**Slc38a1 (Sodium-coupled neutral amino acid symporter 1), Mus musculus [Q8K2P7]**

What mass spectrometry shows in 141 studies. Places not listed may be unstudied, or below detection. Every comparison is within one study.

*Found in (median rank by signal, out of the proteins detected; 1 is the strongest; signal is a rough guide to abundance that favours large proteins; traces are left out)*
- NSC-34 cells  rank 690 of 6300 (1 study)
- B16-F10 cells  rank 780 of 7400 (1 study)
- Neuro-2a cells  rank 1500 of 7200 (2 studies, 1300 to 1700)
- immortalized macrophages  rank 1500 of 4900 (1 study)
- Hoxb8 progenitor cells  rank 1700 of 4800 (1 study)
- B cells  rank 2200 of 7500 (1 study)
- B16 cells  rank 1900 of 5600 (1 study)
- hematopoietic progenitor cells  rank 2200 of 6600 (1 study)
- cortico-hippocampal neurons  rank 1800 of 4000 (1 study)
- lymph node T cells  rank 2400 of 7000 (1 study)
- cerebellum  rank 2300 of 6600 (5 studies, 1700 to 3500)
- spinal cord neural stem cells  rank 2200 of 5400 (1 study)
- thalamus  rank 3000 of 8800 (1 study)
- spinal cord stem cell cultures  rank 2200 of 4900 (1 study)
- RAW264.7 cells  rank 2200 of 4900 (1 study)
- Ba/F3 cells  rank 2500 of 5700 (1 study)
- T-cell blasts  rank 2100 of 4100 (1 study)
- N9 microglia  rank 2700 of 6300 (1 study)
- BV-2 cells  rank 2800 of 6200 (3 studies, 2500 to 3500)
- hippocampus  rank 3000 of 6800 (3 studies, 1400 to 5300)
- natural killer cells  rank 2500 of 4600 (2 studies, 2100 to 2800)
- cancer-associated fibroblasts  rank 2700 of 5500 (1 study)
- forebrain  rank 3200 of 7600 (1 study)
- NIH-3T3 cells  rank 3100 of 6800 (2 studies, 1700 to 4400)
- cortical astrocytes  rank 3000 of 6500 (1 study)
- MIN6 cells  rank 3400 of 8300 (1 study)
- ML-1 cells  rank 3100 of 7000 (1 study)
- CD4+ T cells  rank 3200 of 7100 (4 studies, 2800 to 4000)
- hypothalamus  rank 3100 of 6700 (4 studies, 2200 to 4000)
- cytotoxic T cells  rank 3100 of 6600 (5 studies, 2400 to 4100)
- BMA3.1A7 cells  rank 2900 of 5500 (1 study)
- IMG microglial cells  rank 3400 of 7700 (2 studies, 2400 to 4400)
- pancreatic cancer organoids  rank 2900 of 5100 (1 study)
- neuroblastoma tumor  rank 3700 of 8200 (2 studies, 3200 to 4100)
- retina  rank 3200 of 6100 (3 studies, 2900 to 3600)
- Paneth cells (Mus musculus with Salmonella enterica)  rank 2700 of 4600 (1 study)
- Hoxb8-derived neutrophils  rank 2600 of 3900 (1 study)
- CD8+ T cells  rank 3500 of 6900 (8 studies, middle half 2800 to 3800)
- Paneth cells  rank 2800 of 4600 (1 study)
- naive CD8+ T cells  rank 2700 of 4300 (1 study)
- primary neurons  rank 4200 of 9200 (1 study)
- cortex  rank 3600 of 6700 (1 study)
- J774A.1 cells  rank 3400 of 5900 (1 study)
- intestinal organoids  rank 3200 of 5300 (2 studies, 3100 to 3400)
- brain  rank 3800 of 6900 (12 studies, middle half 3300 to 3900)
- LLC cells  rank 3400 of 5500 (1 study)
- embryonic stem cells  rank 3700 of 6500 (2 studies, 3600 to 3900)
- Th2 cells  rank 3900 of 7200 (2 studies, 3600 to 4200)
- fibroblasts  rank 3200 of 4800 (1 study)
- MEF cells  rank 3400 of 5100 (1 study)
- striatum  rank 4200 of 7800 (3 studies, 3300 to 4500)
- immortalized bone marrow-derived macrophages  rank 3600 of 5600 (2 studies, 3000 to 4200)
- embryonic fibroblasts  rank 4100 of 6900 (4 studies, 3500 to 4500)
- hippocampal graft (Homo sapiens with Mus musculus)  rank 4300 of 7600 (1 study)
- mast cells  rank 4000 of 6600 (1 study)
- cerebral cortex  rank 4200 of 7100 (4 studies, 3200 to 4400)
- activated B cells  rank 4400 of 7800 (2 studies, 4000 to 4900)
- cortical neurons  rank 4000 of 6200 (2 studies, 3200 to 4800)
- blood progenitor cells  rank 4600 of 8300 (1 study)
- E0771 cells  rank 3900 of 6000 (1 study)
- mIMCD3 cells  rank 3800 of 5400 (1 study)
- colon  rank 5100 of 9400 (2 studies, 4500 to 5700)
- thymus  rank 4700 of 7900 (2 studies, 4600 to 4800)
- bone marrow inflammatory monocytes  rank 4400 of 6700 (1 study)
- hippocampal neurons  rank 4900 of 7300 (2 studies, 4400 to 5300)
- brain endothelial cells  rank 5000 of 7200 (1 study)
- bone marrow-derived macrophages  rank 5200 of 7800 (1 study)
- anterior presomitic mesoderm  rank 5300 of 7800 (1 study)

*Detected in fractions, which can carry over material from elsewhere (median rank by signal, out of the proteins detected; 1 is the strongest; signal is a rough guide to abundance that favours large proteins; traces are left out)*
- M1 myeloid leukemia cells, cell surface  rank 26 of 800 (1 study)
- B16-F1R2 cells, extracellular vesicles  rank 130 of 1500 (1 study)
- T-cell blasts, T-cell immunological synaptosomes  rank 210 of 3300 (1 study)
- T-cell blasts, exosomes  rank 210 of 3100 (1 study)
- embryonic stem cells, cell surface  rank 160 of 1000 (1 study)
- embryonic fibroblasts, cell surface  rank 150 of 570 (1 study)
- B16-F1 cells, extracellular vesicles  rank 290 of 1500 (1 study)
- B16-F10 cells, extracellular vesicles  rank 290 of 1400 (2 studies, 210 to 370)
- E0771 LM2 cells, plasma membrane  rank 750 of 3300 (1 study)
- brain endothelial cells, extracellular vesicles  rank 920 of 4900 (1 study)
- bone marrow, membranes  rank 2100 of 8900 (1 study)

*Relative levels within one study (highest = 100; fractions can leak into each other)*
- brain 100, liver 17, kidney 13
- BV-2 cells 100
- hippocampus 100, cerebellum 80, cerebral cortex 37
- brain 100, liver 17, kidney 14
- brain 100, bone marrow 23
- cerebellum 100, tectum 53, striatum 35, septum 31, down to frontal cortex 21
- fractions of 4T1 cells: motile vesicles 100, blebbisomes 40, small extracellular vesicles 38, 2800 g pellet 33, down to large extracellular vesicles 22

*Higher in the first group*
- primary B cells from mouse lymph nodes; activated vs naive: 5.8-fold (n=3)
- CD19+ B cells sorted from lymph nodes of adult C57BL/6 mice; LPS and IL-4 (24 h) vs naive: 3.3-fold (n=3)
- B cells purified from lymph nodes of adult C57BL/6 mice; anti-CD40 (40 h) vs naive: 2.3-fold (n=3)
- B cells purified from lymph nodes of adult C57BL/6 mice; anti-CD40 + IL-4 (40 h) vs naive: 4.1-fold (n=3)
- B cells purified from lymph nodes of adult C57BL/6 mice; anti-IgM (40 h) vs naive: 4.8-fold (n=3)
- B cells purified from lymph nodes of adult C57BL/6 mice; anti-IgM + anti-CD40 (40 h) vs naive: 3.8-fold (n=3); this study has 2 more such comparisons
- mouse E14Tg2a embryonic stem cells; 2iL to serum/LIF for 1 day vs 2iL: quantified only in SL day 1 (n=3)
- mouse embryonic stem cell-derived gastruloids; 72 h vs 0 h: 2.1-fold (n=3)
- mouse embryonic stem cell-derived gastruloids; 96 h vs 0 h: 1.9-fold (n=3)
- mouse embryonic stem cell-derived gastruloids; 120 h vs 0 h: 2.2-fold (n=3)
- immortalized adult-derived mouse microglial (IMG) cells; LPS (24 h) vs untreated, in Kdm5b knockout cells: 1.5-fold (n=3)
- J774.2 mouse macrophage cells; Mycobacterium tuberculosis infection (MOI 5, 24 h) vs uninfected: 1.6-fold (n=3)
- extracellular vesicles from J774 mouse macrophage cultures; Coxiella burnetii infection vs uninfected: 1.6-fold
- Lin-negative leukemia stem cells sorted from spleens of leukemic mice; Slc6a6 (TauT) knockout vs wild type: 1.7-fold (n=5)
- quiescent primary lung fibroblasts from mice, grown to confluence in culture; 450 mOsm/l medium vs 350 mOsm/l control, both at 37 °C: 1.8-fold (n=2)
- cultured primary mouse mast cells; IL-4 vs untreated: 1.7-fold (n=4)
- cultured primary mouse mast cells; IgE and IL-4 vs untreated: 2.3-fold (n=4)
- cultured primary mouse mast cells; IL-4 and IL-33 vs untreated: 2.1-fold (n=4)
- cultured primary mouse mast cells; IgE, IL-4 and IL-33 vs untreated: 2.5-fold (n=4)
- mouse embryonic fibroblast (MEF) cells; osmotic stress (sucrose 450 mosm/L, 24 h) vs control medium, both mock transfected: 2.3-fold (n=5)
- mouse embryonic fibroblast (MEF) cells; osmotic stress (sucrose 450 mosm/L, 24 h) vs control medium, both Bpgm knockdown: 1.9-fold (n=5)
- pancreas of mice; cerulein-induced acute pancreatitis vs sham: 1.9-fold (n=6)
- phagosomes isolated from RAW264.7 mouse macrophages; IFN-γ activation vs resting: quantified only in IFN-γ (n=3)

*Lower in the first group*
- primary CD4+ T cells from mice transduced with a Foxk1 vector vs primary CD4+ T cells from mice transduced with an empty vector; FOXK1 overexpression vs empty vector, non-stimulated: 1.9-fold (n=4)
- immortalized mouse embryonic fibroblasts; Clpp knockout vs control, both with non-targeting siRNA: 1.9-fold (n=3)
- immortalized mouse embryonic fibroblasts; Clpp knockout plus Lonp1 knockdown vs control: 1.6-fold (n=3)
- neutrophils differentiated from mouse Hoxb8 cells for 4 days vs mouse Hoxb8 cell-derived progenitors, before differentiation; day 4 neutrophils vs day 0 progenitors, control cells: 2.2-fold (n=3)
- mini-gut organoids grown from mouse Lgr5+ intestinal stem cells in Matrigel; differentiated enterocyte-like state (Wnt inhibition with IWP-2) vs crypt-like state (Wnt stimulation with CHIR99021): 5.9-fold (n=3)
- mini-gut organoids grown in Matrigel from mouse Lgr5+ intestinal stem cells; differentiated (Wnt inhibition, IWP-2) vs crypt-like (Wnt stimulation, CHIR99021): 6.1-fold (n=3)
- mouse MBEC4 brain microvascular endothelial cells; GCN2iB vs DMSO, in normal arginine medium: 1.5-fold (n=3)
- mouse MBEC4 brain microvascular endothelial cells; GCN2iB vs DMSO, in low arginine medium: 1.6-fold (n=3)
- subcutaneous white adipose tissue of male C57BL/6J mice; cold (5 °C) vs thermoneutral (30 °C), 3 weeks: quantified only in sWAT thermoneutral (n=5)

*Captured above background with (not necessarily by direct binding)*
- streptavidin pull-downs of biotinylated proteins from BV-2 mouse microglia expressing TurboID alone vs streptavidin pull-downs of biotinylated proteins from untransduced BV-2 mouse microglia; TurboID-expressing cells vs untransduced cells, both with biotin and PBS: quantified only in TurboID PBS (n=3)
- streptavidin pull-downs from L3-L5 dorsal root ganglia of adult mice fed biotin water; Advillin-Cre TurboID vs Cre-negative control, both given biotin water: quantified only in TurboID neurons (n=8)
- acyl-biotin exchange pull-downs from immortalized mouse bone marrow-derived macrophages; hydroxylamine-treated vs no-hydroxylamine control, untreated cells: quantified only in untreated HA+ (n=3)
- acyl-biotin exchange pull-downs from immortalized mouse bone marrow-derived macrophages; hydroxylamine-treated vs no-hydroxylamine control, LPS-stimulated cells: quantified only in LPS HA+ (n=3)

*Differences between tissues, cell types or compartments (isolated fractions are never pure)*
- extracellular vesicles from mouse 4T1 breast cancer cells; MoVes vs small EVs: 2.9-fold higher (n=3)
- extracellular vesicles from mouse 4T1 breast cancer cells; MoVes vs large EVs: 3.9-fold higher (n=3)
- Mus musculus; cerebellum vs frontal cortex: 4.5-fold higher (n=8)
- Mus musculus; dorsal spinal cord vs dorsal root ganglia: 3.4-fold higher (n=6)
- Mus musculus; kidney vs brain: 7.7-fold lower (n=2)
- Mus musculus; kidney vs brain: 7.4-fold lower (n=2)
- Mus musculus; liver vs brain: 6-fold lower (n=2)
- Mus musculus; liver vs brain: 5.9-fold lower (n=2)
- Mus musculus T-cell blasts; TIS vs parental cell lysate: 58-fold higher (n=3)
- Mus musculus T-cell blasts; exosomes vs parental cell lysate: 84-fold higher (n=3)
- Mus musculus T-cell blasts; TIS vs parental cell lysate: 100-fold higher (n=3)
- Mus musculus T-cell blasts; exosomes vs parental cell lysate: 33-fold higher (n=3)

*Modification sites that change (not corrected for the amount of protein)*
- S25 and/or S28 phosphorylation (Q8K2P7): mouse NMuMG mammary epithelial cells stably expressing the indicated construct; Fgfr2 lacking exon 18 vs full-length Fgfr2: quantified only in Fgfr2-dE18 (n=4)
- S49 phosphorylation (Q8K2P7): mouse Ba/F3 pro-B cells expressing JAK2 V617F; Ybx1 shRNA knockdown vs non-targeting shRNA: 1.9-fold higher (n=4)
- S49 phosphorylation (Q8K2P7): mouse NIH3T3 cell clones stably expressing human Erk1; BVD-523 vs no inhibitor, Erk1 R84S, day 3: 3.8-fold lower (n=3)
- S49 phosphorylation (Q8K2P7): mouse NMuMG mammary epithelial cells stably expressing the indicated construct; Fgfr2 lacking exon 18 overexpression vs GFP: 1.9-fold higher (n=4)
- S49 phosphorylation (Q8K2P7): mouse NMuMG mammary epithelial cells stably expressing the indicated construct; Fgfr2 lacking exon 18 vs full-length Fgfr2: 2.3-fold higher (n=4)
- S52 phosphorylation (Q8K2P7): mouse Ba/F3 cells expressing FLT3-ITD with the insertion in the juxtamembrane domain; quizartinib (24 h) vs untreated: 3.2-fold lower (n=4)
- S52 phosphorylation (Q8K2P7): mouse Ba/F3 cells expressing FLT3-ITD with the insertion in the tyrosine kinase domain; quizartinib (24 h) vs untreated: 2.8-fold lower (n=4)
- S52 phosphorylation (UID124055): mouse IB10 embryonic stem cells; 1 Gy X-rays vs unirradiated, 5 min after irradiation: 1.7-fold lower (n=6)
- S52 phosphorylation (UID124055): mouse IB10 embryonic stem cells; 0.1 Gy X-rays vs unirradiated, 0.5 h after irradiation: 2.9-fold higher (n=6)
- S52 phosphorylation (UID124055): mouse IB10 embryonic stem cells; 0.1 Gy X-rays vs unirradiated, 4 h after irradiation: 2.1-fold higher (n=6)
- S52 phosphorylation (UID124055): mouse IB10 embryonic stem cells; 1 Gy X-rays vs unirradiated, 4 h after irradiation: 1.7-fold higher (n=6)
- S52 phosphorylation (Q8K2P7): quiescent primary lung fibroblasts from mice, grown to confluence in culture; 450 mOsm/l medium vs 350 mOsm/l control, both at 37 °C: 3.5-fold higher (n=2)
- S52 phosphorylation (Q8K2P7): quiescent primary lung fibroblasts from mice, grown to confluence in culture; 32 °C vs 37 °C, both in 350 mOsm/l medium: 1.8-fold lower (n=2)
- S52 phosphorylation (Q8K2P7): mouse NIH3T3 cell clones stably expressing human Erk1; BVD-523 vs no inhibitor, Erk1 R84S, day 3: 2.1-fold lower (n=3)
- S52 phosphorylation (Q8K2P7): mouse NMuMG mammary epithelial cells stably expressing the indicated construct; Fgfr2 lacking exon 18 vs full-length Fgfr2: 1.8-fold higher (n=4)
- S56 phosphorylation (Q8K2P7): mouse Ba/F3 cells expressing FLT3-ITD with the insertion in the juxtamembrane domain; quizartinib (24 h) vs untreated: 2.7-fold lower (n=4)
- S56 phosphorylation (Q8K2P7): mouse Ba/F3 cells expressing FLT3-ITD with the insertion in the tyrosine kinase domain; quizartinib (24 h) vs untreated: 2.8-fold lower (n=4)
- S56 phosphorylation (Q8K2P7): mouse embryonic stem cells (E14TG2a) differentiated towards epiblast-like cells; 24 h of epiblast-like cell induction vs untreated: 4.1-fold higher (n=4)
- S56 phosphorylation (Q8K2P7): mouse embryonic stem cells (E14TG2a) differentiated towards epiblast-like cells; 72 h of epiblast-like cell induction vs untreated: 6.3-fold higher (n=4)
- S56 phosphorylation (UID124056): mouse IB10 embryonic stem cells; 1 Gy X-rays vs unirradiated, 5 min after irradiation: 1.6-fold lower (n=6)
- S56 phosphorylation (UID124056): mouse IB10 embryonic stem cells; 0.1 Gy X-rays vs unirradiated, 0.5 h after irradiation: 2.9-fold higher (n=6)
- S56 phosphorylation (UID124056): mouse IB10 embryonic stem cells; 0.1 Gy X-rays vs unirradiated, 4 h after irradiation: 2.1-fold higher (n=6)
- S56 phosphorylation (UID124056): mouse IB10 embryonic stem cells; 1 Gy X-rays vs unirradiated, 4 h after irradiation: 1.7-fold higher (n=6)
- S56 phosphorylation (Q8K2P7): mouse NIH3T3 cell clones stably expressing human Erk1; BVD-523 vs no inhibitor, Erk1 R84S, day 3: 1.9-fold lower (n=3)
- T54 phosphorylation (Q8K2P7): quiescent primary lung fibroblasts from mice, grown to confluence in culture; 450 mOsm/l medium vs 350 mOsm/l control, both at 37 °C: 2.9-fold higher (n=2)
- T54 phosphorylation (Q8K2P7): quiescent primary lung fibroblasts from mice, grown to confluence in culture; 32 °C vs 37 °C, both in 350 mOsm/l medium: 2-fold lower (n=2)